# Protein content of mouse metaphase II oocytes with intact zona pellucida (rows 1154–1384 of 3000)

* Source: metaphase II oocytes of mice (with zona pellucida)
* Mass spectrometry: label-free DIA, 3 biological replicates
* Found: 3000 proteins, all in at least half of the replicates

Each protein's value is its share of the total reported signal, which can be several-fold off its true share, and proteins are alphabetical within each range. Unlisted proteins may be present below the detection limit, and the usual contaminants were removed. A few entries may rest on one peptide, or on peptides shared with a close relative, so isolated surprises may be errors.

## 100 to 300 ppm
* MICOS complex subunit Mic27 (Apool) [Q78IK4]
* Armadillo repeat-containing protein 1 (Armc1) [Q9D7A8]
* Atlastin-3 (Atl3) [Q91YH5]
* V-type proton ATPase subunit H (Atp6v1h) [Q8BVE3]
* Carbonic anhydrase 14 (Ca14) [Q9WVT6]
* Calumenin (Calu) [O35887]
* Hsp90 co-chaperone Cdc37 (Cdc37) [Q61081]
* Ceramide synthase 6 (Cers6) [Q8C172]
* Cysteine and histidine-rich domain-containing protein 1 (Chordc1) [Q9D1P4]
* Chloride intracellular channel protein 4 (Clic4) [Q9QYB1]
* UMP-CMP kinase 2, mitochondrial (Cmpk2) [Q3U5Q7]
* Aspartate--tRNA ligase, cytoplasmic (Dars1) [Q922B2]
* Spliceosome RNA helicase Ddx39b (Ddx39b) [Q9Z1N5]
* Disks large-associated protein 4 (Dlgap4) [B1AZP2]
* DnaJ homolog subfamily B member 4 (Dnajb4) [Q9D832]
* Mitochondrial import inner membrane translocase subunit TIM14 (Dnajc19) [Q9CQV7]
* Cytoplasmic dynein 1 intermediate chain 2 (Dync1i2) [O88487]
* Eukaryotic translation initiation factor 3 subunit C (Eif3c) [Q8R1B4]
* Protein FAM83G (Fam83g) [Q5SWY7]
* Elongation factor G, mitochondrial (Gfm1) [Q8K0D5]
* Lactoylglutathione lyase (Glo1) [Q9CPU0]
* 3-hydroxyisobutyrate dehydrogenase, mitochondrial (Hibadh) [Q99L13]
* Signal peptide peptidase (Hm13) [Q9D8V0]
* Heterogeneous nuclear ribonucleoprotein A3 (Hnrnpa3) [Q8BG05]
* Heterogeneous nuclear ribonucleoprotein Q (Hnrnpr) [Q8VHM5]
* Interferon induced protein with tetratricopeptide repeats 1B like 2 (Ifit1bl2) [Q3U687]
* Interferon-induced transmembrane protein 3 (Ifitm3) [Q9CQW9]
* Intersectin-2 (Itsn2) [Q9Z0R6]
* 3-ketodihydrosphingosine reductase (Kdsr) [Q6GV12]
* La-related protein 4B (Larp4b) [Q6A0A2]
* Protein LSM14 homolog A (Lsm14a) [Q8K2F8]
* U6 snRNA-associated Sm-like protein LSm4 (Lsm4) [Q9QXA5]
* DNA replication licensing factor MCM6 (Mcm6) [P97311]
* Calcium uptake protein 2, mitochondrial (Micu2) [Q8CD10]
* Macrophage migration inhibitory factor (Mif) [P34884]
* Unconventional myosin-XVIIIa (Myo18a) [Q9JMH9]
* Protein arginine methyltransferase NDUFAF7, mitochondrial (Ndufaf7) [Q9CWG8]
* NmrA-like family domain-containing protein 1 (Nmral1) [Q8K2T1]
* Propionyl-CoA carboxylase beta chain, mitochondrial (Pccb) [Q99MN9]
* D-3-phosphoglycerate dehydrogenase (Phgdh) [Q61753]
* Perilipin-3 (Plin3) [Q9DBG5]
* DNA-directed RNA polymerase II subunit RPB7 (Polr2g) [P62488]
* Serine/threonine-protein phosphatase 6 regulatory subunit 1 (Ppp6r1) [Q7TSI3]
* 26S proteasome non-ATPase regulatory subunit 12 (Psmd12) [Q9D8W5]
* E3 ubiquitin-protein ligase Rnf220 (Rnf220) [Q6PDX6]
* Large ribosomal subunit protein eL42 (Rpl36a) [P83882]
* Protein SEC13 homolog (Sec13) [Q9D1M0]
* Serine incorporator 5 (Serinc5) [Q8BHJ6]
* Small glutamine-rich tetratricopeptide repeat-containing protein alpha (Sgta) [Q8BJU0]
* SHC SH2 domain-binding protein 1 (Shcbp1) [Q9Z179]
* Serine hydroxymethyltransferase, mitochondrial (Shmt2) [Q9CZN7]
* Small nuclear ribonucleoprotein Sm D2 (Snrpd2) [P62317]
* Sorbin and SH3 domain-containing protein 1 (Sorbs1) [Q62417]
* Single-stranded DNA-binding protein, mitochondrial (Ssbp1) [Q9CYR0]
* Starch-binding domain-containing protein 1 (Stbd1) [Q8C7E7]
* TFG protein (Tfg) [Q9Z1A1]
* THUMP domain-containing protein 1 (Thumpd1) [Q99J36]
* Tripartite motif-containing protein 75 (Trim75) [Q3UWZ0]
* tRNA (guanine(10)-N(2))-methyltransferase TRMT11 (Trmt11) [Q9CWH5]
* Thymidylate synthase (Tyms) [P07607]
* WD repeat-containing protein 13 (Wdr13) [Q91V09]

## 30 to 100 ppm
* Acyl-coenzyme A thioesterase 9, mitochondrial (Acot9) [Q9R0X4]
* Long-chain-fatty-acid--CoA ligase 4 (Acsl4) [Q9QUJ7]
* Alpha-actinin-1 (Actn1) [Q7TPR4]
* 2-aminoethanethiol dioxygenase (Ado) [Q6PDY2]
* Alpha-methylacyl-CoA racemase (Amacr) [O09174]
* N-acetylglucosamine-6-phosphate deacetylase (Amdhd2) [Q8JZV7]
* AP-3 complex subunit beta-1 (Ap3b1) [Q9Z1T1]
* Apolipoprotein E (Apoe) [P08226]
* Arginase-1 (Arg1) [Q61176]
* Rho GTPase-activating protein 1 (Arhgap1) [Q5FWK3]
* E3 ubiquitin-protein ligase ARIH1 (Arih1) [Q9Z1K5]
* ADP-ribosylation factor-like protein 2 (Arl2) [Q9D0J4]
* Armadillo repeat-containing protein 10 (Armc10) [Q9D0L7]
* Sodium/potassium-transporting ATPase subunit beta-3 (Atp1b3) [P97370]
* V-type proton ATPase subunit S1 (Atp6ap1) [Q9R1Q9]
* V-type proton ATPase subunit D (Atp6v1d) [P57746]
* B-cell receptor-associated protein 31 (Bcap31) [Q61335]
* Calcium/calmodulin-dependent protein kinase type II subunit gamma (Camk2g) [Q923T9]
* Adenylyl cyclase-associated protein 1 (Cap1) [P40124]
* F-actin-capping protein subunit alpha-2 (Capza2) [P47754]
* CD164 sialomucin-like 2 protein (Cd164l2) [Q9D6W7]
* Centromere protein F (Cenpf) [E9Q3P4]
* Charged multivesicular body protein 1B1 (Chmp1b1/Chmp1b2) [Q99LU0]
* Protein CIP2A (Cip2a) [Q8BWY9]
* CDGSH iron-sulfur domain-containing protein 1 (Cisd1) [Q91WS0]
* Clathrin interactor 1 (Clint1) [Q99KN9]
* Cytosolic non-specific dipeptidase (Cndp2) [Q9D1A2]
* CCR4-NOT transcription complex subunit 1 (Cnot1) [Q6ZQ08]
* CCR4-NOT transcription complex subunit 3 (Cnot3) [Q8K0V4]
* Coatomer subunit epsilon (Cope) [O89079]
* Cleavage stimulation factor subunit 2 (Cstf2) [Q8BIQ5]
* Cytoplasmic FMR1-interacting protein 1 (Cyfip1) [Q7TMB8]
* mRNA-decapping enzyme 1A (Dcp1a) [Q91YD3]
* Dynactin subunit 1 (Dctn1) [O08788]
* Dynactin subunit 3 (Dctn3) [Q9Z0Y1]
* N(G),N(G)-dimethylarginine dimethylaminohydrolase 1 (Ddah1) [Q9CWS0]
* Probable ATP-dependent RNA helicase DDX23 (Ddx23) [D3Z0M9]
* Probable ATP-dependent RNA helicase DDX5 (Ddx5) [Q61656]
* Dihydroorotate dehydrogenase (quinone), mitochondrial (Dhodh) [O35435]
* Short-chain dehydrogenase/reductase 3 (Dhrs3) [O88876]
* Dipeptidyl peptidase 3 (Dpp3) [Q99KK7]
* Thymidylate kinase (Dtymk) [P97930]
* Cytoplasmic dynein 1 light intermediate chain 1 (Dync1li1) [Q8R1Q8]
* Enoyl-CoA delta isomerase 1, mitochondrial (Eci1) [P42125]
* Eukaryotic translation initiation factor 2A (Eif2a) [Q8BJW6]
* Translation initiation factor eIF2B subunit gamma (Eif2b3) [B1AUN2]
* Eukaryotic translation initiation factor 3 subunit L (Eif3l) [Q8QZY1]
* Eukaryotic initiation factor 4A-II (Eif4a2) [P10630]
* ER membrane protein complex subunit 8 (Emc8) [O70378]
* Ectonucleoside triphosphate diphosphohydrolase 1 (Entpd1) [P55772]
* Exocyst complex component 1 (Exoc1) [Q8R3S6]
* Protein FAM107B (Fam107b) [Q3TGF2]
* F-box and WD-40 domain protein 22 (Fbxw22) [Q5XG67]
* Squalene synthase (Fdft1) [P53798]
* Galactokinase (Galk1) [Q9R0N0]
* Glutamine--fructose-6-phosphate aminotransferase [isomerizing] 1 (Gfpt1) [P47856]
* Glutamate dehydrogenase 1, mitochondrial (Glud1) [P26443]
* Golgin subfamily A member 5 (Golga5) [Q9QYE6]
* GrpE protein homolog 1, mitochondrial (Grpel1) [Q99LP6]
* Glutathione reductase, mitochondrial (Gsr) [P47791]
* Glutathione S-transferase P 1 (Gstp1) [P19157]
* Histone acetyltransferase type B catalytic subunit (Hat1) [Q8BY71]
* Heterogeneous nuclear ribonucleoprotein H (Hnrnph1) [O35737]
* Heterogeneous nuclear ribonucleoprotein M (Hnrnpm) [Q9D0E1]
* GTPase HRas (Hras) [Q61411]
* Isoleucine--tRNA ligase, mitochondrial (Iars2) [Q8BIJ6]
* Insulin-degrading enzyme (Ide) [Q9JHR7]
* Immunoglobulin superfamily member 3 (Igsf3) [Q6ZQA6]
* Integrin-linked kinase-associated serine/threonine phosphatase 2C (Ilkap) [Q8R0F6]
* Importin-7 (Ipo7) [Q9EPL8]
* Junctional adhesion molecule C (Jam3) [Q9D8B7]
* E3 ubiquitin-protein ligase KCMF1 (Kcmf1) [Q80UY2]
* Voltage-gated inwardly rectifying potassium channel KCNH3 (Kcnh3) [Q9WVJ0]
* Kinesin-like protein KIF2C (Kif2c) [Q922S8]
* Probable leucine--tRNA ligase, mitochondrial (Lars2) [Q8VDC0]
* Leucine carboxyl methyltransferase 1 (Lcmt1) [A0A0U1RNF2]
* Protein lin-7 homolog C (Lin7c) [O88952]
* Octanoyl-[acyl-carrier-protein]:protein N-octanoyltransferase LIPT2, mitochondrial (Lipt2) [Q9D009]
* Lamin-B1 (Lmnb1) [P14733]
* Leucine-rich repeat-containing protein 40 (Lrrc40) [Q9CRC8]
* U6 snRNA-associated Sm-like protein LSm2 (Lsm2) [O35900]
* Alpha-mannosidase 2C1 (Man2c1) [Q91W89]
* S-adenosylmethionine synthase isoform type-2 (Mat2a) [Q3THS6]
* DNA replication licensing factor MCM3 (Mcm3) [P25206]
* Male-enhanced antigen 1 (Mea1) [Q64327]
* Methionine aminopeptidase 2 (Metap2) [O08663]
* Ubiquitin carboxyl-terminal hydrolase MINDY-1 (Mindy1) [Q76LS9]
* Motile sperm domain-containing protein 1 (Mospd1) [Q8VEL0]
* Methionine-R-sulfoxide reductase B3, mitochondrial (Msrb3) [Q8BU85]
* Mitochondrial amidoxime reducing component 2 (Mtarc2) [Q922Q1]
* Serine/threonine-protein kinase mTOR (Mtor) [Q9JLN9]
* Metaxin-1 (Mtx1) [P47802]
* N-alpha-acetyltransferase 11 (Naa11) [Q3UX61]
* Nucleosome assembly protein 1-like 1 (Nap1l1) [P28656]
* NADH dehydrogenase [ubiquinone] 1 beta subcomplex subunit 10 (Ndufb10) [Q9DCS9]
* Serine/threonine-protein kinase Nek3 (Nek3) [Q9R0A5]
* Cysteine desulfurase (Nfs1) [Q9Z1J3]
* Na(+)/H(+) exchange regulatory cofactor NHE-RF1 (Nherf1) [P70441]
* Nuclear pore complex protein Nup133 (Nup133) [Q8R0G9]
* OCIA domain-containing protein 1 (Ociad1) [Q9CRD0]
* Oocyte maturation, beta (Omt2b) [D3YX29]
* Embryonic polyadenylate-binding protein 2 (Pabpn1l) [Q5XFR0]
* Protein disulfide-isomerase A5 (Pdia5) [Q921X9]
* Peroxisomal targeting signal 1 receptor (Pex5) [O09012]
* 14 kDa phosphohistidine phosphatase (Phpt1) [Q9DAK9]
* Phosphatidylinositol 4-kinase type 2-alpha (Pi4k2a) [Q2TBE6]
* Phosphatidylinositol 5-phosphate 4-kinase type-2 gamma (Pip4k2c) [Q91XU3]
* Phosphatidylserine decarboxylase proenzyme, mitochondrial (Pisd) [Q8BSF4]
* Lysosomal phospholipase A and acyltransferase (Pla2g15) [Q8VEB4]
* Phospholipase D1 (Pld1) [Q9Z280]
* Peptidyl-prolyl cis-trans isomerase F, mitochondrial (Ppif) [Q99KR7]
* Peptidyl-prolyl cis-trans isomerase H (Ppih) [Q9D868]
* Protein phosphatase 1H (Ppm1h) [Q3UYC0]
* Protoporphyrinogen oxidase (Ppox) [P51175]
* Serine/threonine-protein phosphatase 2A catalytic subunit beta isoform (Ppp2cb) [P62715]
* Serine/threonine-protein phosphatase 5 (Ppp5c) [Q60676]
* 5'-AMP-activated protein kinase catalytic subunit alpha-1 (Prkaa1) [Q5EG47]
* Proteasome subunit beta type-5 (Psmb5) [O55234]
* PSME3-interacting protein (Psme3ip1) [Q91WE2]
* Prostacyclin synthase (Ptgis) [O35074]
* Uncharacterized protein KIAA0825 homolog (Q3UPC7)
* Ras-related protein Rap-2b (Rap2b/Rap2a/Rap2c) [P61226]
* Retinol dehydrogenase 10 (Rdh10) [Q8VCH7]
* Receptor expression-enhancing protein 2 (Reep2) [Q8VCD6]
* Transcription factor p65 (Rela) [Q04207]
* 2-iminobutanoate/2-iminopropanoate deaminase (Rida) [P52760]
* Large ribosomal subunit protein eL43 (Rpl37a) [P61514]
* Large ribosomal subunit protein uL10 (Rplp0) [P14869]
* Small ribosomal subunit protein eS27-like (Rps27l) [Q6ZWY3]
* Ribosomal protein S6 kinase alpha-1 (Rps6ka1) [P18653]
* Ras-related GTP-binding protein C (Rragc) [Q99K70]
* SUMO-activating enzyme subunit 1 (Sae1) [Q9R1T2]
* Vesicle-trafficking protein SEC22a (Sec22a) [Q8BH47]
* Septin-11 (Septin11) [Q8C1B7]
* Septin-2 (Septin2) [P42208]
* Splicing factor 3B subunit 3 (Sf3b3) [Q921M3]
* Solute carrier family 25 member 35 (Slc25a35) [Q5SWT3]
* Spermatogenesis-associated serine-rich protein 2 (Spats2) [Q8K1N4]
* Signal peptidase complex subunit 2 (Spcs2) [Q9CYN2]
* Cytospin-A (Specc1l) [Q2KN98]
* Serine/arginine-rich splicing factor 1 (Srsf1) [Q6PDM2]
* Translocon-associated protein subunit alpha (Ssr1) [Q9CY50]
* Syntaxin-12 (Stx12) [Q9ER00]
* Syntaxin-5 (Stx5) [Q8K1E0]
* Succinate--CoA ligase [ADP/GDP-forming] subunit alpha, mitochondrial (Suclg1) [Q9WUM5]
* Synaptotagmin-like protein 4 (Sytl4) [Q9R0Q1]
* Phosphatidate cytidylyltransferase, mitochondrial (Tamm41) [Q3TUH1]
* Threonine--tRNA ligase 1, cytoplasmic (Tars1) [Q9D0R2]
* Tax1-binding protein 1 homolog (Tax1bp1) [Q3UKC1]
* Transmembrane protein 135 (Tmem135) [Q9CYV5]
* Toll-interacting protein (Tollip) [Q9QZ06]
* Trafficking protein particle complex subunit 13 (Trappc13) [Q3TIR1]
* Translin-associated protein X (Tsnax) [Q9QZE7]
* Tetratricopeptide repeat protein 38 (Ttc38) [A3KMP2]
* Tetratricopeptide repeat protein 4 (Ttc4) [Q8R3H9]
* Titin (Ttn) [A2ASS6]
* Tubulin beta-3 chain (Tubb3) [Q9ERD7]
* Tubulin gamma-1 chain (Tubg1/Tubg2) [P83887]
* Twinfilin-1 (Twf1) [Q91YR1]
* Ubiquitin-conjugating enzyme E2 H (Ube2h) [P62257]
* Ubiquitin-conjugating enzyme E2 S (Ube2s) [Q921J4]
* Ubiquitin-conjugating enzyme E2 Z (Ube2z) [Q3UE37]
* Ubiquitin recognition factor in ER-associated degradation protein 1 (Ufd1) [P70362]
* Ubiquinol-cytochrome c reductase complex assembly factor 2 (Uqcc2) [Q9CQY6]
* Vesicle-associated membrane protein 8 (Vamp8) [O70404]
* Vesicle transport through interaction with t-SNAREs homolog 1B (Vti1b) [O88384]
* WW domain-binding protein 2 (Wbp2) [P97765]
* Abscission/NoCut checkpoint regulator (Zfyve19) [Q9DAZ9]
* BUB3-interacting and GLEBS motif-containing protein ZNF207 (Znf207) [Q9JMD0]
* Protein ZNRD2 (Znrd2) [P56873]